Danio rerio apoob, apolipoprotein O, b

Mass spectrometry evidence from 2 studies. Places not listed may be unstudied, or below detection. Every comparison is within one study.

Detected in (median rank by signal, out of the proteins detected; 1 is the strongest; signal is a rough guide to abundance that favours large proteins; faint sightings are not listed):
* liver | rank 3300 of 5200 (1 study)
* atrium | rank 3400 of 5300 (1 study)
* ventricle | rank 3300 of 5000 (1 study)